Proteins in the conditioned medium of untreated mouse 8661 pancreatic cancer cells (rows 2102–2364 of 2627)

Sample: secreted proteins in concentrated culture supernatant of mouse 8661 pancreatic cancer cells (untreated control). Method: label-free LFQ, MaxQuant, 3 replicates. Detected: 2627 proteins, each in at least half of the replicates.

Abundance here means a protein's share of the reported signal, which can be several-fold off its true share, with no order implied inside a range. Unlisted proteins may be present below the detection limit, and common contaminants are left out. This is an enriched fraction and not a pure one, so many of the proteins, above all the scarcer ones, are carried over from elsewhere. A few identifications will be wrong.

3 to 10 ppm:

| gene name | protein |
| --- | --- |
| Acaca | Acetyl-CoA carboxylase 1 |
| Acot1 | Acyl-coenzyme A thioesterase 1 |
| Adi1 | Acireductone dioxygenase |
| Adissp | Adipose-secreted signaling protein |
| Adprs | ADP-ribosylhydrolase ARH3 |
| Afm | Afamin |
| Agt | Angiotensinogen |
| Ahnak2 | AHNAK nucleoprotein 2 |
| Aida | Axin interactor, dorsalization-associated protein |
| Aim2 | Interferon-inducible protein AIM2 |
| Akt1 | RAC-alpha serine/threonine-protein kinase |
| Angptl2 | Angiopoietin-related protein 2 |
| Anpep | Aminopeptidase N |
| Arfgap3 | ADP-ribosylation factor GTPase-activating protein 3 |
| Arid1a | AT-rich interactive domain-containing protein 1A |
| Arih1 | E3 ubiquitin-protein ligase ARIH1 |
| Arpc1a | Actin-related protein 2/3 complex subunit 1A |
| Atf6b | Cyclic AMP-dependent transcription factor ATF-6 beta |
| Atg16l1 | Autophagy-related protein 16-1 |
| Atp2b1 | Plasma membrane calcium-transporting ATPase 1 |
| Atp6v1c1 | V-type proton ATPase subunit C 1 |
| Atp6v1e1 | V-type proton ATPase subunit E 1 |
| Atrx | Transcriptional regulator ATRX |
| Atxn2l | Ataxin-2-like protein |
| B3glct | Beta-1,3-glucosyltransferase |
| Bccip | BRCA2 and CDKN1A-interacting protein |
| Brcc3 | Lys-63-specific deubiquitinase BRCC36 |
| Brd4 | Bromodomain-containing protein 4 |
| Brk1 | Protein BRICK1 |
| C1rl | Complement C1r subcomponent-like protein |
| Cachd1 | VWFA and cache domain-containing protein 1 |
| Ccbe1 | Collagen and calcium-binding EGF domain-containing protein 1 |
| Ccdc124 | Coiled-coil domain-containing protein 124 |
| Ccdc80 | Coiled-coil domain-containing protein 80 |
| Ccdc93 | Coiled-coil domain-containing protein 93 |
| Cd276 | CD276 antigen |
| Cdk11b | Cyclin-dependent kinase 11B |
| Cdk5 | Cyclin-dependent kinase 5 |
| Cemip2 | Cell surface hyaluronidase |
| Cherp | Calcium homeostasis endoplasmic reticulum protein |
| Chpf | Chondroitin sulfate synthase 2 |
| Chrd | Chordin |
| Chsy3 | Chondroitin sulfate synthase 3 |
| Clip2 | CAP-Gly domain-containing linker protein 2 |
| Clns1a | Methylosome subunit pICln |
| Clpp | ATP-dependent Clp protease proteolytic subunit, mitochondrial |
| Cluh | Clustered mitochondria protein homolog |
| Cmas | N-acylneuraminate cytidylyltransferase |
| Cnot1 | CCR4-NOT transcription complex subunit 1 |
| Cnot3 | CCR4-NOT transcription complex subunit 3 |
| Cnpy3 | Protein canopy homolog 3 |
| Cops8 | COP9 signalosome complex subunit 8 |
| Coro7 | Coronin-7 |
| Cpped1 | Serine/threonine-protein phosphatase CPPED1 |
| Creb1/Crem | Cyclic AMP-responsive element-binding protein 1 |
| Crybg1 | Crystallin beta-gamma domain containing 1 |
| Csad | Cysteine sulfinic acid decarboxylase |
| Cst6 | Cystatin E/M |
| Ctbp1 | C-terminal-binding protein 1 |
| Ctnnbl1 | Beta-catenin-like protein 1 |
| Cul4b | Cullin-4B |
| Dbn1 | Drebrin |
| Dcaf5 | DDB1- and CUL4-associated factor 5 |
| Dera | Deoxyribose-phosphate aldolase |
| Dhx36 | ATP-dependent DNA/RNA helicase DHX36 |
| Dnaja1 | DnaJ homolog subfamily A member 1 |
| Ehd2 | EH domain-containing protein 2 |
| Eif4ebp2 | Eukaryotic translation initiation factor 4E-binding protein 2 |
| Eif4g2 | Eukaryotic translation initiation factor 4 gamma 2 |
| Eml1 | Echinoderm microtubule-associated protein-like 1 |
| Ensa | Alpha-endosulfine |
| Eps15 | Epidermal growth factor receptor substrate 15 |
| Eps8 | Epidermal growth factor receptor kinase substrate 8 |
| Ethe1 | Persulfide dioxygenase ETHE1, mitochondrial |
| Exosc9 | Exosome complex component RRP45 |
| Fam20a | Pseudokinase FAM20A |
| Fbxl15 | F-box/LRR-repeat protein 15 |
| Fkbp10 | Peptidyl-prolyl cis-trans isomerase FKBP10 |
| Flt4 | Vascular endothelial growth factor receptor 3 |
| Fuom | Fucose mutarotase |
| Fxn | Frataxin, mitochondrial |
| Gatd1 | Glutamine amidotransferase-like class 1 domain-containing protein 1 |
| Gatm | Glycine amidinotransferase, mitochondrial |
| Gbe1 | 1,4-alpha-glucan-branching enzyme |
| Gbp9 | Guanylate-binding protein 9 |
| Ggact | Gamma-glutamylaminecyclotransferase |
| Glyr1 | Cytokine-like nuclear factor N-PAC |
| Gmpr2 | GMP reductase 2 |
| Gnpda1 | Glucosamine-6-phosphate deaminase 1 |
| Gnpda2 | Glucosamine-6-phosphate deaminase 2 |
| Gpx1 | Glutathione peroxidase 1 |
| Gtf2f2 | General transcription factor IIF subunit 2 |
| Hars2 | Histidine--tRNA ligase, mitochondrial |
| Hcfc1 | Host cell factor 1 |
| Hibadh | 3-hydroxyisobutyrate dehydrogenase, mitochondrial |
| Hid1 | Protein HID1 |
| Hsbp1 | Heat shock factor-binding protein 1 |
| Hspb1 | Heat shock protein beta-1 |
| Htatsf1 | 17S U2 SnRNP complex component HTATSF1 |
| Icoslg | ICOS ligand |
| Idh3g | Isocitrate dehydrogenase [NAD] subunit gamma 1, mitochondrial |
| Igsf3 | Immunoglobulin superfamily member 3 |
| Ilkap | Integrin-linked kinase-associated serine/threonine phosphatase 2C |
| Ints3 | Integrator complex subunit 3 |
| Itgav | Integrin alpha-V |
| Ivd | Isovaleryl-CoA dehydrogenase, mitochondrial |
| Kazald1 | Kazal-type serine protease inhibitor domain-containing protein 1 |
| Khsrp | Far upstream element-binding protein 2 |
| Kif11 | Kinesin-like protein KIF11 |
| Kif2a | Kinesin-like protein KIF2A |
| Kpna6 | Importin subunit alpha-7 |
| Kras | GTPase KRas |
| Kremen1 | Kremen protein 1 |
| Lgalsl | Galectin-related protein |
| Lims1 | LIM and senescent cell antigen-like-containing domain protein 1 |
| Lrba | Lipopolysaccharide-responsive and beige-like anchor protein |
| Lrig1 | Leucine-rich repeats and immunoglobulin-like domains protein 1 |
| Lsm7 | U6 snRNA-associated Sm-like protein LSm7 |
| Lss | Lanosterol synthase |
| Ltbp2 | Latent-transforming growth factor beta-binding protein 2 |
| Lypla1 | Acyl-protein thioesterase 1 |
| Lzic | Protein LZIC |
| Magi1 | Membrane-associated guanylate kinase, WW and PDZ domain-containing protein 1 |
| Man1a2 | Mannosyl-oligosaccharide 1,2-alpha-mannosidase IB |
| Man2a2 | Alpha-mannosidase 2x |
| Manea | Glycoprotein endo-alpha-1,2-mannosidase |
| Map6 | Microtubule-associated protein 6 |
| Map7d1 | MAP7 domain-containing protein 1 |
| Mcam | Cell surface glycoprotein MUC18 |
| Me2 | NAD-dependent malic enzyme, mitochondrial |
| Mecp2 | Methyl-CpG-binding protein 2 |
| Metrnl | Meteorin-like protein |
| Mill2 | MHC class I-like protein MILL2 |
| Morf4l2 | Mortality factor 4-like protein 2 |
| Msh2 | DNA mismatch repair protein Msh2 |
| Mylk | Myosin light chain kinase, smooth muscle |
| Myo1d | Unconventional myosin-Id |
| Naa20 | N-alpha-acetyltransferase 20 |
| Ncapd2 | Condensin complex subunit 1 |
| Ncbp1 | Nuclear cap-binding protein subunit 1 |
| Ndrg1 | Protein NDRG1 |
| Ndufab1 | Acyl carrier protein, mitochondrial |
| Nek7 | Serine/threonine-protein kinase Nek7 |
| Nipsnap3b | Protein NipSnap homolog 3B |
| Nisch | Nischarin |
| Nlgn4l | Neuroligin 4-like |
| Nmral1 | NmrA-like family domain-containing protein 1 |
| Nmt2 | Glycylpeptide N-tetradecanoyltransferase 2 |
| Nt5c3b | 7-methylguanosine phosphate-specific 5'-nucleotidase |
| Nup93 | Nuclear pore complex protein Nup93 |
| Nxf1 | Nuclear RNA export factor 1 |
| Ogn | Mimecan |
| Optn | Optineurin |
| P3h1 | Prolyl 3-hydroxylase 1 |
| Parp3 | Protein mono-ADP-ribosyltransferase PARP3 |
| Pbdc1 | Protein PBDC1 |
| Pcnp | PEST proteolytic signal-containing nuclear protein |
| Pdcd6 | Programmed cell death protein 6 |
| Pde6d | Retinal rod rhodopsin-sensitive cGMP 3',5'-cyclic phosphodiesterase subunit delta |
| Pdia5 | Protein disulfide-isomerase A5 |
| Pdxp | Chronophin |
| Pes1 | Pescadillo homolog |
| Pfdn4 | Prefoldin subunit 4 |
| Pfkm | ATP-dependent 6-phosphofructokinase, muscle type |
| Phf3 | PHD finger protein 3 |
| Pitrm1 | Presequence protease, mitochondrial |
| Pla1a | Phospholipase A1 member A |
| Plxdc2 | Plexin domain-containing protein 2 |
| Pml | Protein PML |
| Pofut1 | GDP-fucose protein O-fucosyltransferase 1 |
| Polr2h | DNA-directed RNA polymerases I, II, and III subunit RPABC3 |
| Pomk | Protein O-mannose kinase |
| Ppcs | Phosphopantothenate--cysteine ligase |
| Ppie | Peptidyl-prolyl cis-trans isomerase E |
| Ppif | Peptidyl-prolyl cis-trans isomerase F, mitochondrial |
| Ppp1r11 | E3 ubiquitin-protein ligase PPP1R11 |
| Ppp4r3a | Serine/threonine-protein phosphatase 4 regulatory subunit 3A |
| Prkaa1 | 5'-AMP-activated protein kinase catalytic subunit alpha-1 |
| Prkar2a | cAMP-dependent protein kinase type II-alpha regulatory subunit |
| Prpf38b | Pre-mRNA-splicing factor 38B |
| Psmd10 | 26S proteasome non-ATPase regulatory subunit 10 |
| Psme3ip1 | PSME3-interacting protein |
| Ptgs1 | Prostaglandin G/H synthase 1 |
| Ptprn | Receptor-type tyrosine-protein phosphatase-like N |
| Pus10 | tRNA pseudouridine synthase Pus10 |
| Pxn | Paxillin |
| Rab18 | Ras-related protein Rab-18 |
| Rab5c | Ras-related protein Rab-5C |
| Rabep1 | Rab GTPase-binding effector protein 1 |
| Rbbp5 | Retinoblastoma-binding protein 5 |
| Rbm12 | RNA-binding protein 12 |
| Rcn1 | Reticulocalbin-1 |
| Reep5 | Receptor expression-enhancing protein 5 |
| Rfk | Riboflavin kinase |
| Rnf213 | E3 ubiquitin-protein ligase RNF213 |
| RO60 | RNA-binding protein Ro60 |
| Rpa1 | Replication protein A 70 kDa DNA-binding subunit |
| Sart1 | U4/U6.U5 tri-snRNP-associated protein 1 |
| Scaf11 | SR-related CTD-associated factor 11 |
| Sec23ip | SEC23-interacting protein |
| Sema3a | Semaphorin-3A |
| Septin6 | Septin-6 |
| Serpinb5 | Serpin B5 |
| Sf1 | Splicing factor 1 |
| Sfr1 | Swi5-dependent recombination DNA repair protein 1 homolog |
| Smarce1 | SWI/SNF-related matrix-associated actin-dependent regulator of chromatin subfamily E member 1 |
| Smc2 | Structural maintenance of chromosomes protein 2 |
| Smndc1 | Survival of motor neuron-related-splicing factor 30 |
| Smpd3 | Sphingomyelin phosphodiesterase 3 |
| Sned1 | Sushi, nidogen and EGF-like domain-containing protein 1 |
| Snx5 | Sorting nexin-5 |
| Son | Protein SON |
| Spring1 | SREBP regulating gene protein |
| Sra1 | Steroid receptor RNA activator 1 |
| Srpk1 | SRSF protein kinase 1 |
| Srpra | Signal recognition particle receptor subunit alpha |
| Srsf11 | Serine and arginine-rich splicing factor 11 |
| Srsf9 | Serine/arginine-rich splicing factor 9 |
| Ssc5d | Soluble scavenger receptor cysteine-rich domain-containing protein SSC5D |
| Stx12 | Syntaxin-12 |
| Stxbp1 | Syntaxin-binding protein 1 |
| Stxbp2 | Syntaxin-binding protein 2 |
| Suco | SUN domain-containing ossification factor |
| Svil | Supervillin |
| Swap70 | Switch-associated protein 70 |
| Syne2 | Nesprin-2 |
| Taok3 | Serine/threonine-protein kinase TAO3 |
| Tenm4 | Teneurin-4 |
| Tgfb3 | Transforming growth factor beta-3 proprotein |
| Thoc2 | THO complex subunit 2 |
| Thtpa | Thiamine-triphosphatase |
| Timm8b | Mitochondrial import inner membrane translocase subunit Tim8 B |
| Tm7sf3 | Transmembrane 7 superfamily member 3 |
| Tmx3 | Protein disulfide-isomerase TMX3 |
| Tnpo2 | Transportin-2 |
| Tollip | Toll-interacting protein |
| Tpmt | Thiopurine S-methyltransferase |
| Trim16 | Tripartite motif-containing protein 16 |
| Trim25 | E3 ubiquitin/ISG15 ligase TRIM25 |
| Trip12 | E3 ubiquitin-protein ligase TRIP12 |
| Trmt112 | Multifunctional methyltransferase subunit TRM112-like protein |
| Tubg1/Tubg2 | Tubulin gamma-1 chain |
| Tubgcp3 | Gamma-tubulin complex component 3 |
| Tulp3 | Tubby-related protein 3 |
| Uba5 | Ubiquitin-like modifier-activating enzyme 5 |
| Ube2a | Ubiquitin-conjugating enzyme E2 A |
| Ube3a | Ubiquitin-protein ligase E3A |
| Ubl5 | Ubiquitin-like protein 5 |
| Ubqln2 | Ubiquilin-2 |
| Ufm1 | Ubiquitin-fold modifier 1 |
| Unc119b | Protein unc-119 homolog B |
| Unc45b | Protein unc-45 homolog B |
| Vamp8 | Vesicle-associated membrane protein 8 |
| Vcan | Versican core protein |
| Vdac2 | Non-selective voltage-gated ion channel VDAC2 |
| Vwa8 | von Willebrand factor A domain-containing protein 8 |
| Xpot | Exportin-T |
| Xrn1 | 5'-3' exoribonuclease 1 |
| Ykt6 | Synaptobrevin homolog YKT6 |
| Zc3h11a | Zinc finger CCCH domain-containing protein 11A |
| Zc3h18 | Zinc finger CCCH domain-containing protein 18 |
| Zc3h4 | Zinc finger CCCH domain-containing protein 4 |
| Znf326 | DBIRD complex subunit ZNF326 |